Protein abundance in whole-cell lysate of human SUM159 breast cancer cells [1-367 of 5509]

SUM159 is a human triple-negative breast cancer cell line often used to study lipid droplet biology. This page ranks proteins by estimated molar abundance in a total lysate of these cells, which served as the reference for a purified lipid droplet fraction.

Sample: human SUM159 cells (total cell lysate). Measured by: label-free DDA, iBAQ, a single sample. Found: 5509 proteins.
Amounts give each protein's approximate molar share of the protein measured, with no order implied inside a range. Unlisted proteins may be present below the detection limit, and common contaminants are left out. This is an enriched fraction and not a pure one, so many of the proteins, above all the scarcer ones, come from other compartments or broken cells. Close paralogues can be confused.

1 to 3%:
  ACTG1, Actin, cytoplasmic 2 [P63261]
  H2AC20/H2AC18, Histone H2A type 2-C [Q16777]
  H3C15, Histone H3.2 [Q71DI3]
  H4C1, Histone H4 [P62805]
  S100A6, Protein S100-A6 [P06703]
  VIM, Vimentin [P08670]

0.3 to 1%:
  ALDOA, Fructose-bisphosphate aldolase A [P04075]
  ANXA2/ANXA2P2, Annexin A2 [P07355]
  CFL1, Cofilin-1 [P23528]
  EEF1A1/EEF1A1P5, Elongation factor 1-alpha 1 [P68104]
  EEF2, Elongation factor 2 [P13639]
  EIF4A1, Eukaryotic initiation factor 4A-I [P60842]
  EIF5A/EIF5AL1, Eukaryotic translation initiation factor 5A-1 [P63241]
  ENO1, Alpha-enolase [P06733]
  GAPDH, Glyceraldehyde-3-phosphate dehydrogenase [P04406]
  H1-2, Histone H1.2 [P16403]
  H2AZ2/H2AZ1, Histone H2A.V [Q71UI9]
  H2BC9/H2BC18, Histone H2B type 1-H [Q93079]
  HSP90AB1, Heat shock protein HSP 90-beta [P08238]
  HSPA8, Heat shock cognate 71 kDa protein [P11142]
  HSPD1, 60 kDa heat shock protein, mitochondrial [P10809]
  HSPE1, 10 kDa heat shock protein, mitochondrial [P61604]
  LDHA, L-lactate dehydrogenase A chain [P00338]
  LDHB, L-lactate dehydrogenase B chain [P07195]
  NPM1, Nucleophosmin [P06748]
  PFN1, Profilin-1 [P07737]
  PKM, Pyruvate kinase PKM [P14618]
  PPIA, Peptidyl-prolyl cis-trans isomerase A [P62937]
  PRDX1, Peroxiredoxin-1 [Q06830]
  PTMA, Prothymosin alpha [P06454]
  RAN, GTP-binding nuclear protein Ran [P62826]
  RPL23A, Large ribosomal subunit protein uL23 [P62750]
  RPL26, Large ribosomal subunit protein uL24 [P61254]
  RPL27, Large ribosomal subunit protein eL27 [P61353]
  RPL38, Large ribosomal subunit protein eL38 [P63173]
  RPL7, Large ribosomal subunit protein uL30 [P18124]
  RPL7A, Large ribosomal subunit protein eL8 [P62424]
  RPLP2, Large ribosomal subunit protein P2 [P05387]
  RPS11, Small ribosomal subunit protein uS17 [P62280]
  RPS12, Small ribosomal subunit protein eS12 [P25398]
  RPS14, Small ribosomal subunit protein uS11 [P62263]
  RPS16, Small ribosomal subunit protein uS9 [P62249]
  RPS20, Small ribosomal subunit protein uS10 [P60866]
  RPS25, Small ribosomal subunit protein eS25 [P62851]
  RPS9, Small ribosomal subunit protein uS4 [P46781]
  RPSA, Small ribosomal subunit protein uS2 [P08865]
  S100A4, Protein S100-A4 [P26447]
  SLC25A6, ADP/ATP translocase 3 [P12236]
  TUBA1B, Tubulin alpha-1B chain [P68363]
  TUBB4B, Tubulin beta-4B chain [P68371]
  TXN, Thioredoxin [P10599]
  YWHAZ, 14-3-3 protein zeta/delta [P63104]

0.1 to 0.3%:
  ACTC1/ACTG2/ACTA1/…, Actin, alpha cardiac muscle 1 [P68032]
  ACTN4, Alpha-actinin-4 [O43707]
  AHCY, Adenosylhomocysteinase [P23526]
  AKR1B1, Aldo-keto reductase family 1 member B1 [P15121]
  ANXA5, Annexin A5 [P08758]
  ARHGDIA, Rho GDP-dissociation inhibitor 1 [P52565]
  ARL6IP1, ADP-ribosylation factor-like protein 6-interacting protein 1 [Q15041]
  ATP5F1A, ATP synthase F(1) complex subunit alpha, mitochondrial [P25705]
  ATP5F1B, ATP synthase F(1) complex subunit beta, mitochondrial [P06576]
  ATP5ME, ATP synthase F(0) complex subunit e, mitochondrial [P56385]
  CALM3/CALM2/CALM1, Calmodulin-3 [P0DP25]
  CCT2, T-complex protein 1 subunit beta [P78371]
  CCT3, T-complex protein 1 subunit gamma [P49368]
  CCT4, T-complex protein 1 subunit delta [P50991]
  CCT5, T-complex protein 1 subunit epsilon [P48643]
  CCT6A, T-complex protein 1 subunit zeta [P40227]
  CCT7, T-complex protein 1 subunit eta [Q99832]
  CCT8, T-complex protein 1 subunit theta [P50990]
  CLIC1, Chloride intracellular channel protein 1 [O00299]
  COTL1, Coactosin-like protein [Q14019]
  CS, Citrate synthase, mitochondrial [O75390]
  DDX39B, Spliceosome RNA helicase DDX39B [Q13838]
  DDX5, Probable ATP-dependent RNA helicase DDX5 [P17844]
  EEF1B2, Elongation factor 1-beta [P24534]
  EEF1D, Elongation factor 1-delta [P29692]
  EEF1G, Elongation factor 1-gamma [P26641]
  ERH, Enhancer of rudimentary homolog [P84090]
  FKBP1A, Peptidyl-prolyl cis-trans isomerase FKBP1A [P62942]
  FSCN1, Fascin [Q16658]
  GDI2, Rab GDP dissociation inhibitor beta [P50395]
  GPI, Glucose-6-phosphate isomerase [P06744]
  GSTP1, Glutathione S-transferase P [P09211]
  HINT1, Adenosine 5'-monophosphoramidase HINT1 [P49773]
  HMGB1/HMGB1P1, High mobility group protein B1 [P09429]
  HMGN2, Non-histone chromosomal protein HMG-17 [P05204]
  HNRNPA0, Heterogeneous nuclear ribonucleoprotein A0 [Q13151]
  HNRNPA1/HNRNPA1L2, Heterogeneous nuclear ribonucleoprotein A1 [P09651]
  HNRNPA2B1, Heterogeneous nuclear ribonucleoproteins A2/B1 [P22626]
  HNRNPC, Heterogeneous nuclear ribonucleoprotein C [G3V4C1]
  HNRNPD, Heterogeneous nuclear ribonucleoprotein D0 [Q14103]
  HNRNPH1, Heterogeneous nuclear ribonucleoprotein H [P31943]
  HNRNPK, Heterogeneous nuclear ribonucleoprotein K [P61978]
  HNRNPL, Heterogeneous nuclear ribonucleoprotein L [P14866]
  HNRNPU, Heterogeneous nuclear ribonucleoprotein U [Q00839]
  HSP90AA1, Heat shock protein HSP 90-alpha [P07900]
  HSPA5, Endoplasmic reticulum chaperone BiP [P11021]
  HSPA9, Stress-70 protein, mitochondrial [P38646]
  HSPB1, Heat shock protein beta-1 [P04792]
  IMPDH2, Inosine-5'-monophosphate dehydrogenase 2 [P12268]
  KRT18, Keratin, type I cytoskeletal 18 [P05783]
  LGALS1, Galectin-1 [P09382]
  LMNA, Prelamin-A/C [P02545]
  MDH2, Malate dehydrogenase, mitochondrial [P40926]
  MGST1, Microsomal glutathione S-transferase 1 [P10620]
  MSN, Moesin [P26038]
  MYH9, Myosin-9 [P35579]
  MYL12A/MYL12B, Myosin regulatory light chain 12A [P19105]
  MYL6, Myosin light polypeptide 6 [P60660]
  NCL, Nucleolin [P19338]
  NME2, Nucleoside diphosphate kinase B [P22392]
  NONO, Non-POU domain-containing octamer-binding protein [Q15233]
  PA2G4, Proliferation-associated protein 2G4 [Q9UQ80]
  PARK7, Parkinson disease protein 7 [Q99497]
  PDIA3, Protein disulfide-isomerase A3 [P30101]
  PEBP1, Phosphatidylethanolamine-binding protein 1 [P30086]
  PGAM1, Phosphoglycerate mutase 1 [P18669]
  PGK1, Phosphoglycerate kinase 1 [P00558]
  PHB1, Prohibitin 1 [P35232]
  PHB2, Prohibitin-2 [Q99623]
  PPA1, Inorganic pyrophosphatase [Q15181]
  PPIB, Peptidyl-prolyl cis-trans isomerase B [P23284]
  PRDX2, Peroxiredoxin-2 [P32119]
  PRDX6, Peroxiredoxin-6 [P30041]
  PSMA5, Proteasome subunit alpha type-5 [P28066]
  PTBP1, Polypyrimidine tract-binding protein 1 [P26599]
  PTGES3, Prostaglandin E synthase 3 [Q15185]
  RAC1, Ras-related C3 botulinum toxin substrate 1 [P63000]
  RACK1, Small ribosomal subunit protein RACK1 [P63244]
  RPL10, Ribosomal protein L10 [F8W7C6]
  RPL10A, Large ribosomal subunit protein uL1 [P62906]
  RPL11, Large ribosomal subunit protein uL5 [P62913]
  RPL12, Large ribosomal subunit protein uL11 [P30050]
  RPL13, Large ribosomal subunit protein eL13 [P26373]
  RPL13A, Large ribosomal subunit protein uL13 [P40429]
  RPL14, Large ribosomal subunit protein eL14 [P50914]
  RPL15, Large ribosomal subunit protein eL15 [P61313]
  RPL17, Large ribosomal subunit protein uL22 [P18621]
  RPL18, Large ribosomal subunit protein eL18 [Q07020]
  RPL18A, Large ribosomal subunit protein eL20 [Q02543]
  RPL19, Large ribosomal subunit protein eL19 [P84098]
  RPL21, Large ribosomal subunit protein eL21 [P46778]
  RPL22, Large ribosomal subunit protein eL22 [P35268]
  RPL23, Large ribosomal subunit protein uL14 [P62829]
  RPL24, Large ribosomal subunit protein eL24 [P83731]
  RPL27A, Large ribosomal subunit protein uL15 [P46776]
  RPL28, Large ribosomal subunit protein eL28 [P46779]
  RPL29, Large ribosomal subunit protein eL29 [P47914]
  RPL3, Large ribosomal subunit protein uL3 [P39023]
  RPL30, Large ribosomal subunit protein eL30 [P62888]
  RPL31, Large ribosomal subunit protein eL31 [P62899]
  RPL32, Large ribosomal subunit protein eL32 [P62910]
  RPL34, Large ribosomal subunit protein eL34 [P49207]
  RPL35, Large ribosomal subunit protein uL29 [P42766]
  RPL35A, Large ribosomal subunit protein eL33 [P18077]
  RPL36, Large ribosomal subunit protein eL36 [Q9Y3U8]
  RPL36AL, Ribosomal protein eL42-like [Q969Q0]
  RPL37A, Large ribosomal subunit protein eL43 [P61513]
  RPL4, Large ribosomal subunit protein uL4 [P36578]
  RPL5, Large ribosomal subunit protein uL18 [P46777]
  RPL6, Large ribosomal subunit protein eL6 [Q02878]
  RPL8, Large ribosomal subunit protein uL2 [P62917]
  RPL9, Large ribosomal subunit protein uL6 [P32969]
  RPLP0/RPLP0P6, Large ribosomal subunit protein uL10 [P05388]
  RPLP1, Large ribosomal subunit protein P1 [P05386]
  RPS10-NUDT3, Small ribosomal subunit protein eS10 [A0A1W2PQS6]
  RPS13, Small ribosomal subunit protein uS15 [P62277]
  RPS15, Small ribosomal subunit protein uS19 [P62841]
  RPS18, Small ribosomal subunit protein uS13 [P62269]
  RPS19, Small ribosomal subunit protein eS19 [P39019]
  RPS2, Small ribosomal subunit protein uS5 [P15880]
  RPS21, Small ribosomal subunit protein eS21 [P63220]
  RPS23, Small ribosomal subunit protein uS12 [P62266]
  RPS24, Small ribosomal subunit protein eS24 [P62847]
  RPS26/RPS26P11, Small ribosomal subunit protein eS26 [P62854]
  RPS27, Small ribosomal subunit protein eS27 [P42677]
  RPS27A, Ubiquitin-ribosomal protein eS31 fusion protein [P62979]
  RPS28, Small ribosomal subunit protein eS28 [P62857]
  RPS29, Small ribosomal subunit protein uS14 [P62273]
  RPS3, Small ribosomal subunit protein uS3 [P23396]
  RPS3A, Small ribosomal subunit protein eS1 [P61247]
  RPS4X, Small ribosomal subunit protein eS4, X isoform [P62701]
  RPS5, Small ribosomal subunit protein uS7 [P46782]
  RPS6, Small ribosomal subunit protein eS6 [P62753]
  RPS7, Small ribosomal subunit protein eS7 [P62081]
  RPS8, Small ribosomal subunit protein eS8 [P62241]
  S100A10, Protein S100-A10 [P60903]
  S100A11, Protein S100-A11 [P31949]
  SERBP1, SERPINE1 mRNA-binding protein 1 [Q8NC51]
  SET/SETSIP, Protein SET [Q01105]
  SLC25A3, Solute carrier family 25 member 3 [Q00325]
  SNRPD1, Small nuclear ribonucleoprotein Sm D1 [P62314]
  SNRPD2, Small nuclear ribonucleoprotein Sm D2 [P62316]
  SNRPE, Small nuclear ribonucleoprotein E [P62304]
  STIP1, Stress-induced-phosphoprotein 1 [P31948]
  SUMO2, Small ubiquitin-related modifier 2 [P61956]
  TAGLN2, Transgelin-2 [P37802]
  TBCA, Tubulin-specific chaperone A [O75347]
  TCP1, T-complex protein 1 subunit alpha [P17987]
  TKT, Transketolase [P29401]
  TPI1, Triosephosphate isomerase [P60174]
  TPM3, Tropomyosin 3 [A0A087WWU8]
  TPT1, Translationally-controlled tumor protein [P13693]
  TUBB, Tubulin beta chain [P07437]
  TUFM, Elongation factor Tu, mitochondrial [P49411]
  VDAC1, Non-selective voltage-gated ion channel VDAC1 [P21796]
  YWHAE, 14-3-3 protein epsilon [P62258]
  YWHAQ, 14-3-3 protein theta [P27348]

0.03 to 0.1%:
  ABRACL, Costars family protein ABRACL [Q9P1F3]
  ACAT1, Acetyl-CoA acetyltransferase, mitochondrial [P24752]
  AHSA1, Activator of 90 kDa heat shock protein ATPase homolog 1 [O95433]
  AKR1C2, Aldo-keto reductase family 1 member C2 [P52895]
  ALYREF, THO complex subunit 4 [Q86V81]
  ANP32A, Acidic leucine-rich nuclear phosphoprotein 32 family member A [P39687]
  ANP32B, Acidic leucine-rich nuclear phosphoprotein 32 family member B [Q92688]
  ANXA1, Annexin A1 [P04083]
  ARF1/ARF3, ADP-ribosylation factor 1 [P84077]
  ARPC4, Actin-related protein 2/3 complex subunit 4 [P59998]
  ATOX1, Copper transport protein ATOX1 [O00244]
  ATP5F1C, ATP synthase F(1) complex subunit gamma, mitochondrial [P36542]
  ATP5F1D, ATP synthase F(1) complex subunit delta, mitochondrial [P30049]
  ATP5MK, ATP synthase F(0) complex subunit k, mitochondrial [Q96IX5]
  ATP5PO, ATP synthase peripheral stalk subunit OSCP, mitochondrial [P48047]
  BANF1, Barrier-to-autointegration factor [O75531]
  BCAP31, B-cell receptor-associated protein 31 [P51572]
  BOLA2, BolA-like protein 2 [Q9H3K6]
  C1QBP, Complement component 1 Q subcomponent-binding protein, mitochondrial [Q07021]
  CACYBP, Calcyclin-binding protein [Q9HB71]
  CALR, Calreticulin [P27797]
  CALU, Calumenin [O43852]
  CANX, Calnexin [P27824]
  CAP1, Adenylyl cyclase-associated protein 1 [Q01518]
  CAPZB, F-actin-capping protein subunit beta [B1AK87]
  CBR1, Carbonyl reductase [NADPH] 1 [P16152]
  CBX3, Chromobox protein homolog 3 [Q13185]
  CDC42, Cell division control protein 42 homolog [P60953]
  CLTC, Clathrin heavy chain 1 [Q00610]
  COX4I1, Cytochrome c oxidase subunit 4 isoform 1, mitochondrial [P13073]
  COX5A, Cytochrome c oxidase subunit 5A, mitochondrial [P20674]
  COX6C, Cytochrome c oxidase subunit 6C [P09669]
  CSE1L, Exportin-2 [P55060]
  CSRP1, Cysteine and glycine-rich protein 1 [P21291]
  CSTB, Cystatin-B [P04080]
  CTSD, Cathepsin D [P07339]
  DDT/DDTL, D-dopachrome decarboxylase [P30046]
  DDX21, Nucleolar RNA helicase 2 [Q9NR30]
  DDX3X, ATP-dependent RNA helicase DDX3X [A0A0D9SFB3]
  DSTN, Destrin [P60981]
  EIF2S1, Eukaryotic translation initiation factor 2 subunit 1 [P05198]
  EIF2S3/EIF2S3B, Eukaryotic translation initiation factor 2 subunit 3 [P41091]
  EIF3B, Eukaryotic translation initiation factor 3 subunit B [P55884]
  EIF3F, Eukaryotic translation initiation factor 3 subunit F [O00303]
  EIF4A3, Eukaryotic initiation factor 4A-III [P38919]
  ELOB, Elongin-B [Q15370]
  ELOC, Elongin-C [Q15369]
  EZR, Ezrin [P15311]
  FABP5, Fatty acid-binding protein 5 [Q01469]
  FASN, Fatty acid synthase [P49327]
  FAU, Ubiquitin-like FUBI-ribosomal protein eS30 fusion protein [P62861]
  FLNA, Filamin-A [P21333]
  G3BP1, Ras GTPase-activating protein-binding protein 1 [Q13283]
  G6PD, Glucose-6-phosphate 1-dehydrogenase [P11413]
  GLO1, Lactoylglutathione lyase [Q04760]
  GNG12, Guanine nucleotide-binding protein G(I)/G(S)/G(O) subunit gamma-12 [Q9UBI6]
  GOT2, Aspartate aminotransferase, mitochondrial [P00505]
  H2BC17, Histone H2B type 1-O [P23527]
  H3-7, Histone H3-7 [Q5TEC6]
  HDGF, Hepatoma-derived growth factor [P51858]
  HMGB2, High mobility group protein B2 [P26583]
  HNRNPA3, Heterogeneous nuclear ribonucleoprotein A3 [P51991]
  HNRNPAB, Heterogeneous nuclear ribonucleoprotein A/B [Q99729]
  HNRNPM, Heterogeneous nuclear ribonucleoprotein M [P52272]
  HPCAL1/HPCA, Hippocalcin-like protein 1 [P37235]
  HPRT1, Hypoxanthine-guanine phosphoribosyltransferase [P00492]
  HSP90B1, Endoplasmin [P14625]
  HSPA1B/HSPA1A, Heat shock 70 kDa protein 1B [P0DMV9]
  ILF2, Interleukin enhancer-binding factor 2 [Q12905]
  ILF3, Interleukin enhancer-binding factor 3 [Q12906]
  KARS1, Lysine--tRNA ligase [Q15046]
  KPNB1, Importin subunit beta-1 [Q14974]
  KRT8, Keratin, type II cytoskeletal 8 [P05787]
  LCP1, Plastin-2 [P13796]
  LMNB1, Lamin-B1 [P20700]
  LRRC59, Leucine-rich repeat-containing protein 59 [Q96AG4]
  MAT2A, S-adenosylmethionine synthase isoform type-2 [P31153]
  MDH1, Malate dehydrogenase, cytoplasmic [P40925]
  MIF, Macrophage migration inhibitory factor [P14174]
  MRPL14, Large ribosomal subunit protein uL14m [Q6P1L8]
  MT-ATP6, ATP synthase F(0) complex subunit a [P00846]
  MT-CO2, Cytochrome c oxidase subunit 2 [P00403]
  MT1X/MT2A/MT1G, Metallothionein-1X [P80297]
  MTCH2, Mitochondrial carrier homolog 2 [Q9Y6C9]
  NAP1L1, Nucleosome assembly protein 1-like 1 [P55209]
  NDUFAB1, Acyl carrier protein, mitochondrial [O14561]
  NQO1, NAD(P)H dehydrogenase [quinone] 1 [P15559]
  NUDC, Nuclear migration protein nudC [Q9Y266]
  NUTF2, Nuclear transport factor 2 [P61970]
  OLA1, Obg-like ATPase 1 [Q9NTK5]
  P4HB, Protein disulfide-isomerase [P07237]
  PABPC1/PABPC3, Polyadenylate-binding protein 1 [P11940]
  PAICS, Bifunctional phosphoribosylaminoimidazole carboxylase/phosphoribosylaminoimidazole succinocarboxamide synthetase [P22234]
  PCBP2, Poly(rC)-binding protein 2 [Q15366]
  PCNA, Proliferating cell nuclear antigen [P12004]
  PDCD5, Programmed cell death protein 5 [O14737]
  PDIA6, Protein disulfide-isomerase A6 [Q15084]
  PFKP, ATP-dependent 6-phosphofructokinase, platelet type [Q01813]
  PGD, 6-phosphogluconate dehydrogenase, decarboxylating [P52209]
  PPP2R1A, Serine/threonine-protein phosphatase 2A 65 kDa regulatory subunit A alpha isoform [P30153]
  PRDX5, Peroxiredoxin-5, mitochondrial [P30044]
  PRMT1, Protein arginine N-methyltransferase 1 [Q99873]
  PSMA1, Proteasome subunit alpha type-1 [P25786]
  PSMA3, Proteasome subunit alpha type-3 [P25788]
  PSMA4, Proteasome subunit alpha type-4 [P25789]
  PSMA6, Proteasome subunit alpha type-6 [P60900]
  PSMA7, Proteasome subunit alpha type-7 [O14818]
  PSMB1, Proteasome subunit beta type-1 [P20618]
  PSMB3, Proteasome subunit beta type-3 [P49720]
  PSMB4, Proteasome subunit beta type-4 [P28070]
  PSMB7, Proteasome subunit beta type-7 [Q99436]
  PSME1, Proteasome activator complex subunit 1 [Q06323]
  RAB11B, Ras-related protein Rab-11B [Q15907]
  RAB7A, Ras-related protein Rab-7a [P51149]
  RANBP1, Ran-specific GTPase-activating protein [P43487]
  RBBP4, Histone-binding protein RBBP4 [Q09028]
  RBM3, RNA-binding protein 3 [P98179]
  RPS15A, Small ribosomal subunit protein uS8 [P62244]
  RUVBL1, RuvB-like 1 [Q9Y265]
  RUVBL2, RuvB-like 2 [Q9Y230]
  SEC61B, Protein transport protein Sec61 subunit beta [P60468]
  SERPINH1, Serpin H1 [P50454]
  SFN, 14-3-3 protein sigma [P31947]
  SFPQ, Splicing factor, proline- and glutamine-rich [P23246]
  SH3BGRL3, SH3 domain-binding glutamic acid-rich-like protein 3 [Q9H299]
  SHMT2, Serine hydroxymethyltransferase, mitochondrial [P34897]
  SLC25A5, ADP/ATP translocase 2 [P05141]
  SNRPB/SNRPN, Small nuclear ribonucleoprotein-associated proteins B and B' [P14678]
  SNRPD3, Small nuclear ribonucleoprotein Sm D3 [P62318]
  SNRPG/SNRPGP15, Small nuclear ribonucleoprotein G [P62308]
  SRM, Spermidine synthase [P19623]
  SRP14, Signal recognition particle 14 kDa protein [P37108]
  SRP9, Signal recognition particle 9 kDa protein [P49458]
  SRSF1, Serine/arginine-rich splicing factor 1 [Q07955]
  SRSF2, Serine/arginine-rich splicing factor 2 [Q01130]
  SRSF3, Serine/arginine-rich splicing factor 3 [P84103]
  SSB, Lupus La protein [P05455]
  SSBP1, Single-stranded DNA-binding protein, mitochondrial [Q04837]
  STMN1, Stathmin [P16949]
  SYNCRIP, Heterogeneous nuclear ribonucleoprotein Q [O60506]
  TALDO1, Transaldolase [P37837]
  TMA7/TMA7B, Translation machinery-associated protein 7 [Q9Y2S6]
  TPM4, Tropomyosin alpha-4 chain [P67936]
  TUBB3, Tubulin beta-3 chain [Q13509]
  TXNDC5, Thioredoxin domain-containing protein 5 [Q8NBS9]
  UBA1, Ubiquitin-like modifier-activating enzyme 1 [P22314]
  UBE2D3, Ubiquitin-conjugating enzyme E2 D3 [P61077]
  UBE2I, SUMO-conjugating enzyme UBC9 [P63279]
  UBE2L3/UBE2L5, Ubiquitin-conjugating enzyme E2 L3 [P68036]
  UBE2N, Ubiquitin-conjugating enzyme E2 N [P61088]
  VCP, Transitional endoplasmic reticulum ATPase [P55072]
  VDAC2, Non-selective voltage-gated ion channel VDAC2 [P45880]
  XRCC5, X-ray repair cross-complementing protein 5 [P13010]
  XRCC6, X-ray repair cross-complementing protein 6 [P12956]
  YBX1, Y-box-binding protein 1 [P67809]
  YIPF5, Protein YIPF5 [Q969M3]
  YWHAB, 14-3-3 protein beta/alpha [P31946]
  YWHAG, 14-3-3 protein gamma [P61981]

Core histones, cytoplasmic actin, vimentin, glycolytic enzymes such as GAPDH, enolase and lactate dehydrogenase, and many ribosomal proteins sit at the top, as expected for a proliferating cultured line. The high vimentin and S100A4 levels fit the mesenchymal-like character of this line.